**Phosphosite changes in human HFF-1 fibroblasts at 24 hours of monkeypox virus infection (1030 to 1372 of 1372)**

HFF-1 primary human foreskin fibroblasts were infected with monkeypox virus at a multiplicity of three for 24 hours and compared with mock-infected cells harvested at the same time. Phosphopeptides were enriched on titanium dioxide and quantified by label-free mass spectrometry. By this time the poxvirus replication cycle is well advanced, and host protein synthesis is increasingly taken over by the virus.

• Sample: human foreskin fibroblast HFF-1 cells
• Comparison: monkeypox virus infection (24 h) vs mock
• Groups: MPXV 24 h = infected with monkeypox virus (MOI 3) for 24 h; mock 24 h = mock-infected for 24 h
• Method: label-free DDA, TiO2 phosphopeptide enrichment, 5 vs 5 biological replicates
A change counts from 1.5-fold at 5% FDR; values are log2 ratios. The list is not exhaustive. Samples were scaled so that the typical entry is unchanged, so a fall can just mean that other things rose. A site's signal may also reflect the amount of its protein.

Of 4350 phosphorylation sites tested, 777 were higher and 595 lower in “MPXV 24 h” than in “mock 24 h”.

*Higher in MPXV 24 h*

| gene name | residue | accession | log2 fold change | same direction in |
| --- | --- | --- | --- | --- |
| STAU2 | T488 and/or S492 | Q9NUL3 | +0.9 | 5/5 |
| TNKS1BP1 | S1297 | Q9C0C2 | +0.9 | 5/5 |
| SMARCAD1 | T54 and/or S57 | Q9H4L7 | +0.9 | 5/5 |
| SON | S1556 | P18583 | +0.9 | 5/5 |
| TOP2B | S1552 | Q02880 | +0.9 | 5/5 |
| PI4KA | S260 | P42356 | +0.9 | 4/4 |
| MAP1B | S1208 | P46821 | +0.9 | 5/5 |
| RAD9A | S387 | Q99638 | +0.9 | 5/5 |
| ARHGEF10 | S379 | O15013 | +0.9 | 4/4 |
| ARMCX3 | S110 | Q9UH62 | +0.9 | 5/5 |
| USP24 | S1299 | Q9UPU5 | +0.9 | 4/4 |
| RRM2 | S20 | P31350 | +0.9 | 5/5 |
| ESYT2 | T705 | A0FGR8 | +0.9 | 5/5 |
| NUMBL | S263 | Q9Y6R0 | +0.9 | 4/4 |
| SRRM2 | S846 | Q9UQ35 | +0.9 | 4/4 |
| LMO7 | S867 | Q8WWI1 | +0.9 | 5/5 |
| EIF2A | S506 | Q9BY44 | +0.9 | 5/5 |
| SRSF4/SRSF5/SRSF6 | S112 | Q08170 | +0.9 | 5/5 |
| PEAK1 | T852 and/or S854 | Q9H792 | +0.9 | 5/5 |
| MAP1B | S992 | P46821 | +0.9 | 5/5 |
| FXR1 | S406 | P51114 | +0.9 | 5/5 |
| AHNAK | S5110 | Q09666 | +0.9 | 5/5 |
| HNRNPA1 | S6 | P09651 | +0.9 | 5/5 |
| ASAP1 | S1027 | Q9ULH1 | +0.9 | 5/5 |
| NUDC | S139 | Q9Y266 | +0.9 | 5/5 |
| LSM14A | S183 | Q8ND56 | +0.9 | 5/5 |
| CTNND1 | S899 | O60716 | +0.9 | 2/2 |
| SNAP23 | S5 | O00161 | +0.9 | 3/3 |
| PALM2AKAP2 | S862 | Q9Y2D5 | +0.9 | 5/5 |
| BRAF | S151 | P15056 | +0.9 | 5/5 |
| NMT1 | S47 | P30419 | +0.8 | 5/5 |
| DNM1L | S616 | O00429 | +0.8 | 5/5 |
| PLCG1 | S1248 | P19174 | +0.8 | 2/2 |
| CCDC82 | S131 | Q8N4S0 | +0.8 | 5/5 |
| MCRIP1 | S21 | C9JLW8 | +0.8 | 5/5 |
| DOCK7 | S439 and/or S440 | Q96N67 | +0.8 | 5/5 |
| HMOX1 | S229 | P09601 | +0.8 | 5/5 |
| HTATSF1 | S713 | O43719 | +0.8 | 4/5 |
| IRS2 | S346 and/or T350 | Q9Y4H2 | +0.8 | 5/5 |
| UTP20 | T1741 | O75691 | +0.8 | 4/4 |
| DNAJC2 | S47 | Q99543 | +0.8 | 5/5 |
| AKAP12 | S557 | Q02952 | +0.8 | 5/5 |
| SLAIN2 | S391 | Q9P270 | +0.8 | 5/5 |
| MAP1B | S1378 | P46821 | +0.8 | 5/5 |
| EIF4B | S445 | P23588 | +0.8 | 5/5 |
| MORC2 | S739 and/or S743 | Q9Y6X9 | +0.8 | 5/5 |
| CLIP2 | S207 | Q9UDT6 | +0.8 | 5/5 |
| PLEC | S4386 | Q15149 | +0.8 | 5/5 |
| TBC1D16 | S102 | Q8TBP0 | +0.8 | 3/3 |
| SNTB1 | S87 | Q13884 | +0.8 | 2/2 |
| PRRC2A | S761 | P48634 | +0.8 | 5/5 |
| NAP1L4 | S7 | Q99733 | +0.8 | 5/5 |
| MAP1B | S1400 | P46821 | +0.8 | 5/5 |
| BRCA1 | S395 and/or S398 | P38398 | +0.8 | 3/3 |
| MICALL2 | S712 | Q8IY33 | +0.8 | 5/5 |
| TMF1 | S338 | P82094 | +0.8 | 5/5 |
| SRRM2 | S901 | Q9UQ35 | +0.8 | 5/5 |
| TOR1AIP1 | S215 | Q5JTV8 | +0.8 | 5/5 |
| DTL | S512 | Q9NZJ0 | +0.8 | 3/3 |
| WASHC2A/WASHC2C | S352 | Q641Q2 | +0.8 | 5/5 |
| OTUD7B | S467 | Q6GQQ9 | +0.8 | 5/5 |
| TPR | S2155 | P12270 | +0.8 | 5/5 |
| CAP1 | T307 | Q01518 | +0.8 | 2/2 |
| GOLGA4 | S41 | Q13439 | +0.8 | 5/5 |
| HTATSF1 | S494 | O43719 | +0.8 | 5/5 |
| HTATSF1 | S498 | O43719 | +0.8 | 5/5 |
| MAP1B | S995 | P46821 | +0.8 | 5/5 |
| API5 | S464 | Q9BZZ5 | +0.8 | 5/5 |
| MAP1B | S1396 | P46821 | +0.8 | 5/5 |
| GTF3C1 | S1062 | Q12789 | +0.8 | 5/5 |
| REPS1 | S709 | Q96D71 | +0.8 | 4/4 |
| SYNM | S1049 | O15061 | +0.8 | 5/5 |
| SYNM | S1044 | O15061 | +0.8 | 5/5 |
| IFI16 | S106 | Q16666 | +0.8 | 3/3 |
| RBM25 | S583 | P49756 | +0.8 | 5/5 |
| STRN3 | S229 | Q13033 | +0.8 | 5/5 |
| SCAMP3 | S76 | O14828 | +0.8 | 5/5 |
| MON1B | S59 | Q7L1V2 | +0.8 | 5/5 |
| MAP1A | T504 | P78559 | +0.8 | 5/5 |
| TNKS1BP1 | S1666 | Q9C0C2 | +0.8 | 5/5 |
| AFF4 | S1055 and/or S1058 | Q9UHB7 | +0.8 | 5/5 |
| GSK3A/GSK3B | Y279 | P49840 | +0.8 | 5/5 |
| HUWE1 | S3808 | Q7Z6Z7 | +0.8 | 5/5 |
| VIRMA | S1578 | Q69YN4 | +0.8 | 4/4 |
| SEC22B | S175 | O75396 | +0.8 | 3/3 |
| MAP1B | S1501 | P46821 | +0.8 | 5/5 |
| CHMP2B | S199 | Q9UQN3 | +0.8 | 3/3 |
| RAI14 | S419 | Q9P0K7 | +0.7 | 4/4 |
| MKI67 | S308 | P46013 | +0.7 | 5/5 |
| CDC42EP4 | S138 | Q9H3Q1 | +0.7 | 5/5 |
| RBMX2 | S188 | Q9Y388 | +0.7 | 5/5 |
| DBN1 | S339 | Q16643 | +0.7 | 5/5 |
| SMC3 | S1067 | Q9UQE7 | +0.7 | 5/5 |
| RSF1 | S1310 | Q96T23 | +0.7 | 5/5 |
| BASP1 | S172 and/or S176 | P80723 | +0.7 | 5/5 |
| APBB2 | S123 | Q92870 | +0.7 | 4/4 |
| PCBP1 | S190 | Q15365 | +0.7 | 3/3 |
| CD44 | T720 | P16070 | +0.7 | 3/3 |
| IL1RAP | S556 and/or S557 | Q9NPH3 | +0.7 | 5/5 |
| C2orf49 | S182 | Q9BVC5 | +0.7 | 5/5 |
| PLEC | S720 | Q15149 | +0.7 | 5/5 |
| RSF1 | T1305 | Q96T23 | +0.7 | 5/5 |
| CLINT1 | S299 | Q14677 | +0.7 | 5/5 |
| TCEAL3 | S65 | Q969E4 | +0.7 | 5/5 |
| LIMA1 | S490 | Q9UHB6 | +0.7 | 5/5 |
| ARHGEF2 | S645 | Q92974 | +0.7 | 5/5 |
| EPS15L1 | S253 | Q9UBC2 | +0.7 | 4/4 |
| SH3PXD2A | S1038 | Q5TCZ1 | +0.7 | 4/4 |
| PPAN | S359 | Q9NQ55 | +0.7 | 5/5 |
| TBC1D2B | S949 | Q9UPU7 | +0.7 | 4/4 |
| CAVIN1 | S300 | Q6NZI2 | +0.7 | 5/5 |
| SRRM2 | S472 and/or S474 and/or T476 | Q9UQ35 | +0.7 | 4/4 |
| MAP1S | S759 | Q66K74 | +0.7 | 5/5 |
| SLC4A7 | S407 | Q9Y6M7 | +0.7 | 5/5 |
| UTP18 | S121 and/or S124 | Q9Y5J1 | +0.7 | 4/4 |
| TPD52L2 | S12 | O43399 | +0.7 | 5/5 |
| SP1 | S2 | P08047 | +0.7 | 5/5 |
| CTTN | T411 | Q14247 | +0.7 | 4/4 |
| SH3PXD2A | S1017 | Q5TCZ1 | +0.7 | 5/5 |
| JUN/JUND | S73 | P05412 | +0.7 | 4/4 |
| CALD1 | S759 | Q05682 | +0.7 | 5/5 |
| PTPN23 | S1123 | Q9H3S7 | +0.7 | 5/5 |
| EIF2S2 | S2 | P20042 | +0.7 | 5/5 |
| GTPBP1 | S580 | O00178 | +0.7 | 2/2 |
| GOLM1 | S191 | Q8NBJ4 | +0.7 | 4/4 |
| PALM2AKAP2 | S383 | Q9Y2D5 | +0.7 | 3/3 |
| SON | S283 | P18583 | +0.7 | 5/5 |
| BCL10 | S138 | O95999 | +0.7 | 5/5 |
| ABCC3 | S908 and/or S911 | O15438 | +0.7 | 5/5 |
| DOCK7 | T907 | Q96N67 | +0.7 | 5/5 |
| TRIP12 | S991 | Q14669 | +0.7 | 5/5 |
| DNMBP | S1407 | Q6XZF7 | +0.7 | 5/5 |
| GAS2L1 | S352 and/or S355 | Q99501 | +0.7 | 4/4 |
| P3H3 | S694 | Q8IVL6 | +0.7 | 5/5 |
| MSL3 | T405 | Q8N5Y2 | +0.7 | 5/5 |
| MSL3 | S400 | Q8N5Y2 | +0.7 | 5/5 |
| RAB3B | S190 | P20337 | +0.7 | 2/2 |
| SRRM2 | S871 | Q9UQ35 | +0.7 | 5/5 |
| PPIP5K2 | S1013 | O43314 | +0.7 | 4/4 |
| CLASP1 | S649 | Q7Z460 | +0.7 | 5/5 |
| AHNAK | S4516 | Q09666 | +0.7 | 4/5 |
| ZSWIM8 | S48 | A7E2V4 | +0.7 | 5/5 |
| BIN1 | S296 | O00499 | +0.6 | 5/5 |
| WIZ | S1146 | O95785 | +0.6 | 2/2 |
| SLC2A13 | S645 | Q96QE2 | +0.6 | 4/4 |
| SEC61B | S13 | P60468 | +0.6 | 4/4 |
| SRRM1 | S696 | Q8IYB3 | +0.6 | 5/5 |
| RABGAP1 | S42 | Q9Y3P9 | +0.6 | 5/5 |
| SIMC1 | S646 | Q8NDZ2 | +0.6 | 5/5 |
| LMO7 | S988 | Q8WWI1 | +0.6 | 5/5 |
| RSF1 | S604 | Q96T23 | +0.6 | 4/4 |
| DTL | T516 | Q9NZJ0 | +0.6 | 5/5 |
| WDR20 | S434 | Q8TBZ3 | +0.6 | 5/5 |
| MPDZ | S1283 | O75970 | +0.6 | 4/4 |
| SF3A1 | S359 | Q15459 | +0.6 | 5/5 |
| TXLNA | S515 | P40222 | +0.6 | 5/5 |
| ZC3H13 | S209 | Q5T200 | +0.6 | 5/5 |
| PSMD1 | T311 and/or S315 | Q99460 | +0.6 | 5/5 |
| GMIP | S437 and/or S441 | Q9P107 | +0.6 | 5/5 |
| CAD | S1859 | P27708 | +0.6 | 5/5 |
| ZNF638 | S558 and/or S560 | Q14966 | +0.6 | 5/5 |
| ADAMTSL1 | T229 and/or T231 | Q8N6G6 | +0.6 | 4/4 |
| LMO7 | S246 | Q8WWI1 | +0.6 | 5/5 |
| CAMSAP2 | S464 | Q08AD1 | +0.6 | 5/5 |
| RIOK2 | S380 | Q9BVS4 | +0.6 | 5/5 |
| RIOK2 | S382 | Q9BVS4 | +0.6 | 5/5 |
| CLUH | S664 | O75153 | +0.6 | 3/3 |
| MKI67 | S357 | P46013 | +0.6 | 5/5 |
| FLNA | S2180 | P21333 | +0.6 | 5/5 |
| PPP2R5D | S89 and/or S90 | Q14738 | +0.6 | 5/5 |
| UCHL3 | S130 | P15374 | +0.6 | 5/5 |
| SEC62 | T375 | Q99442 | +0.6 | 5/5 |
| TNS3 | S660 | Q68CZ2 | +0.6 | 5/5 |
| CCDC6 | S240 | Q16204 | +0.6 | 5/5 |
| CCDC6 | S244 | Q16204 | +0.6 | 5/5 |
| SQSTM1 | S272 | Q13501 | +0.6 | 5/5 |
| HDGFL2 | S633 | Q7Z4V5 | +0.6 | 5/5 |
| MAGED2 | S191 | Q9UNF1 | +0.6 | 5/5 |
| UHRF1 | S91 | Q96T88 | +0.6 | 5/5 |
| ZC2HC1A | S292 | Q96GY0 | +0.6 | 3/3 |
| EIF4B | S497 | P23588 | +0.6 | 4/4 |
| PPP2R5D | S88 | Q14738 | +0.6 | 4/4 |
| ANXA2/ANXA2P2 | S12 | P07355 | +0.6 | 5/5 |
| PURB | S6 and/or S8 | Q96QR8 | +0.6 | 4/4 |
| GLCE | S73 | O94923 | +0.6 | 3/3 |
| CCDC9 | T381 | Q9Y3X0 | +0.6 | 5/5 |
| CABIN1 | T2151 | Q9Y6J0 | +0.6 | 3/3 |
| CABIN1 | T2154 | Q9Y6J0 | +0.6 | 3/3 |

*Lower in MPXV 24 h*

| gene name | site | protein id | log2 fold change | same direction in |
| --- | --- | --- | --- | --- |
| ATAT1 | S315 | Q5SQI0 | -0.9 | 2/2 |
| EVA1B | T85 | Q9NVM1 | -0.9 | 5/5 |
| CLCC1 | S509 | Q96S66 | -0.9 | 5/5 |
| ZC3H13 | S318 | Q5T200 | -0.9 | 5/5 |
| ERC1 | S21 | Q8IUD2 | -0.9 | 5/5 |
| AKAP12 | S780 | Q02952 | -0.8 | 3/3 |
| ZMYND8 | S756 | Q9ULU4 | -0.8 | 4/4 |
| LMNA | S12 | P02545 | -0.8 | 5/5 |
| LMNA | S619 | P02545 | -0.8 | 3/3 |
| TBX2 | S342 | Q13207 | -0.8 | 3/3 |
| FERMT2 | S666 | Q96AC1 | -0.8 | 2/2 |
| REEP4 | S152 | Q9H6H4 | -0.8 | 5/5 |
| MAP4K4 | S639 | O95819 | -0.8 | 5/5 |
| TNS1 | S1228 | Q9HBL0 | -0.8 | 5/5 |
| RANBP2 | S1160 | P49792 | -0.8 | 3/3 |
| SRSF9 | S211 | Q13242 | -0.8 | 5/5 |
| LMO7 | S704 | Q8WWI1 | -0.8 | 5/5 |
| ZMYND8 | T746 | Q9ULU4 | -0.8 | 5/5 |
| CLIP1 | S204 | P30622 | -0.8 | 5/5 |
| BAZ1B | S705 | Q9UIG0 | -0.8 | 5/5 |
| NCOA5 | S381 | Q9HCD5 | -0.8 | 3/3 |
| AHNAK | S220 | Q09666 | -0.8 | 4/4 |
| CDK12 | S334 | Q9NYV4 | -0.8 | 5/5 |
| MDFIC | S143 | Q9P1T7 | -0.8 | 5/5 |
| BCL9L | S954 | Q86UU0 | -0.8 | 2/2 |
| AKAP13 | S1929 | Q12802 | -0.8 | 5/5 |
| DOCK10 | S1292 | Q96BY6 | -0.8 | 5/5 |
| JCAD | S1044 | Q9P266 | -0.8 | 2/2 |
| VCPIP1 | S997 | Q96JH7 | -0.8 | 5/5 |
| STK10 | S454 | O94804 | -0.8 | 5/5 |
| TNS1 | S1281 | Q9HBL0 | -0.8 | 5/5 |
| SH3PXD2A | S1056 | Q5TCZ1 | -0.8 | 3/3 |
| SH3PXD2A | S1052 | Q5TCZ1 | -0.8 | 3/3 |
| ATG9A | S738 | Q7Z3C6 | -0.8 | 5/5 |
| RBM39 | S97 | Q14498 | -0.8 | 5/5 |
| STMN1 | S25 | P16949 | -0.8 | 5/5 |
| RAB12 | S21 | Q6IQ22 | -0.8 | 5/5 |
| AAK1 | T606 | Q2M2I8 | -0.8 | 3/3 |
| ZC3H18 | T796 | Q86VM9 | -0.8 | 2/2 |
| MARK2 | S486 | Q7KZI7 | -0.8 | 4/4 |
| VIM | S34 | P08670 | -0.8 | 5/5 |
| GAS2L1 | S479 and/or S486 | Q99501 | -0.8 | 4/4 |
| HDGF | T200 | P51858 | -0.8 | 5/5 |
| PRRC2B | S1136 | Q5JSZ5 | -0.8 | 5/5 |
| MARCKSL1 | S22 | P49006 | -0.8 | 5/5 |
| ZC3H13 | S325 | Q5T200 | -0.8 | 5/5 |
| MAP1B | S1666 | P46821 | -0.8 | 4/4 |
| FAM234A | S21 | Q9H0X4 | -0.8 | 5/5 |
| TRIM2 | S424 and/or S428 | Q9C040 | -0.8 | 5/5 |
| NEXN | S365 | Q0ZGT2 | -0.8 | 4/4 |
| PARN | S623 | O95453 | -0.8 | 5/5 |
| CDC42BPB | S1690 | Q9Y5S2 | -0.8 | 5/5 |
| MINK1 | S601 | Q8N4C8 | -0.8 | 5/5 |
| ITSN2 | S889 | Q9NZM3 | -0.8 | 5/5 |
| ZFAND5 | S48 | O76080 | -0.8 | 5/5 |
| IWS1 | S420 | Q96ST2 | -0.8 | 2/2 |
| AGFG1 | T177 | P52594 | -0.8 | 5/5 |
| PCBP2 | S189 | Q15366 | -0.7 | 5/5 |
| CDK12 | S323 | Q9NYV4 | -0.7 | 3/3 |
| RALBP1 | S645 | Q15311 | -0.7 | 4/4 |
| SRSF9 | S216 | Q13242 | -0.7 | 5/5 |
| PTPN14 | S593 | Q15678 | -0.7 | 5/5 |
| AHNAK | S5841 | Q09666 | -0.7 | 5/5 |
| TMPO | S351 | P42166 | -0.7 | 4/4 |
| HUWE1 | S1907 | Q7Z6Z7 | -0.7 | 5/5 |
| FOXK1 | S213 and/or S223 | P85037 | -0.7 | 5/5 |
| SMARCC2 | S304 | Q8TAQ2 | -0.7 | 5/5 |
| UBAP2L | S439 | Q14157 | -0.7 | 5/5 |
| MATR3 | S604 | P43243 | -0.7 | 5/5 |
| ITSN2 | S884 | Q9NZM3 | -0.7 | 5/5 |
| ARMC12 | Y29 and/or Y32 | Q5T9G4 | -0.7 | 5/5 |
| PARG | T199 | Q86W56 | -0.7 | 4/4 |
| MARK3 | T536 | P27448 | -0.7 | 3/3 |
| SRSF5 | S229 | Q13243 | -0.7 | 5/5 |
| FRMD6 | S525 | Q96NE9 | -0.7 | 5/5 |
| ST13P4/ST13 | S75 | Q8IZP2 | -0.7 | 5/5 |
| SIPA1L1 | S1588 | O43166 | -0.7 | 5/5 |
| KANK2 | S172 and/or T176 | Q63ZY3 | -0.7 | 5/5 |
| REEP3 | T201 | Q6NUK4 | -0.7 | 5/5 |
| MTCL1 | S1812 and/or S1814 | Q9Y4B5 | -0.7 | 5/5 |
| DOCK7 | S888 | Q96N67 | -0.7 | 5/5 |
| ST13P4/ST13 | S72 | Q8IZP2 | -0.7 | 5/5 |
| ARHGAP23 | S623 | Q9P227 | -0.7 | 5/5 |
| CTR9 | S941 and/or S943 | Q6PD62 | -0.7 | 5/5 |
| MAP4K4 | S629 | O95819 | -0.7 | 5/5 |
| MAP1B | S1793 | P46821 | -0.7 | 5/5 |
| AKAP13 | S1932 | Q12802 | -0.7 | 4/4 |
| PRIMA1 | S140 and/or S142 | Q86XR5 | -0.7 | 4/4 |
| IWS1 | S415 | Q96ST2 | -0.7 | 2/2 |
| EPS8 | S662 | Q12929 | -0.7 | 5/5 |
| LMOD1 | S555 | P29536 | -0.7 | 5/5 |
| GOLM2 | S328 | Q6P4E1 | -0.7 | 3/3 |
| MAP4 | T571 | P27816 | -0.7 | 5/5 |
| DOCK5 | S1834 | Q9H7D0 | -0.7 | 2/2 |
| APBA1 | S83 | Q02410 | -0.7 | 4/4 |
| CD44 | S706 | P16070 | -0.7 | 5/5 |
| RICTOR | S1174 and/or S1177 | Q6R327 | -0.7 | 5/5 |
| PDLIM4 | S112 | P50479 | -0.7 | 5/5 |
| CDC42EP4 | S64 | Q9H3Q1 | -0.7 | 5/5 |
| RPRD2 | S374 | Q5VT52 | -0.7 | 5/5 |
| MARCKS | S27 | P29966 | -0.7 | 5/5 |
| IFT70B/IFT70A | Y416 | Q8N4P2 | -0.7 | 5/5 |
| SSBP4 | T355 | Q9BWG4 | -0.7 | 4/4 |
| ATXN1 | S238 | P54253 | -0.7 | 4/4 |
| PTPN14 | S594 | Q15678 | -0.7 | 5/5 |
| CDC42EP4 | S118 | Q9H3Q1 | -0.7 | 5/5 |
| LMNA | S22 | P02545 | -0.7 | 5/5 |
| JPH2 | T490 | Q9BR39 | -0.7 | 5/5 |
| FOXK1 | S416 and/or S420 | P85037 | -0.7 | 5/5 |
| MAP1B | S1797 | P46821 | -0.7 | 5/5 |
| OSBP | S385 | P22059 | -0.7 | 3/3 |
| BAG3 | S275 | O95817 | -0.7 | 5/5 |
| MAP4K4 | S631 | O95819 | -0.7 | 5/5 |
| PHLDB1 | S470 | Q86UU1 | -0.7 | 5/5 |
| SHROOM3 | S910 | Q8TF72 | -0.7 | 4/4 |
| PARN | S619 | O95453 | -0.7 | 5/5 |
| DOCK10 | S1295 | Q96BY6 | -0.7 | 5/5 |
| SVIL | S238 | O95425 | -0.7 | 4/4 |
| ARAF | T253 | P10398 | -0.6 | 4/4 |
| MYO18A | S2041 and/or S2043 | Q92614 | -0.6 | 5/5 |
| DLC1 | S523 | Q96QB1 | -0.6 | 4/4 |
| LMOD1 | S508 | P29536 | -0.6 | 5/5 |
| BICC1 | S637 | Q9H694 | -0.6 | 5/5 |
| EIF4G2 | T508 | P78344 | -0.6 | 5/5 |
| AGFG1 | S181 | P52594 | -0.6 | 5/5 |
| PRRC2C | S2685 | Q9Y520 | -0.6 | 3/3 |
| FRMD6 | S522 | Q96NE9 | -0.6 | 5/5 |
| CDC42BPA | S1651 | Q5VT25 | -0.6 | 5/5 |
| CDC42BPA | S1654 | Q5VT25 | -0.6 | 5/5 |
| NPM1 | S125 | P06748 | -0.6 | 5/5 |
| SMARCC2 | S286 | Q8TAQ2 | -0.6 | 5/5 |
| GNL1 | T48 | P36915 | -0.6 | 5/5 |
| XPC | S883 and/or S884 | Q01831 | -0.6 | 5/5 |
| SIPA1L1 | S1585 | O43166 | -0.6 | 5/5 |
| UBE2J1 | S266 | Q9Y385 | -0.6 | 4/4 |
| OCC1 | S28 | Q8TAD7 | -0.6 | 5/5 |
| TCEAL3 | S30 | Q969E4 | -0.6 | 5/5 |
| AFDN | S1173 | P55196 | -0.6 | 5/5 |
| ERBIN | S642 | Q96RT1 | -0.6 | 5/5 |
| REEP3 | S210 | Q6NUK4 | -0.6 | 5/5 |
| PAM | S942 and/or S946 | P19021 | -0.6 | 5/5 |
| LRP1 | S4520 and/or S4523 | Q07954 | -0.6 | 4/5 |
| TRIM3 | S458 | O75382 | -0.6 | 2/2 |
| TRIM3 | S455 | O75382 | -0.6 | 2/2 |
| PHF12 | S131 | Q96QT6 | -0.6 | 5/5 |
| SEPTIN9 | S327 | Q9UHD8 | -0.6 | 4/4 |
| BSG | S362 | P35613 | -0.6 | 4/4 |
| HDGF | S202 | P51858 | -0.6 | 5/5 |
| CLIP1 | S195 | P30622 | -0.6 | 5/5 |
| DNMT1 | S152 | P26358 | -0.6 | 3/3 |
| PGM2L1 | S175 | Q6PCE3 | -0.6 | 5/5 |
| MARCKS | S163 and/or S167 | P29966 | -0.6 | 5/5 |
| MAP4K5 | S335 | Q9Y4K4 | -0.6 | 4/5 |
| ALKBH5 | S64 | Q6P6C2 | -0.6 | 5/5 |
| VIM | S26 | P08670 | -0.6 | 5/5 |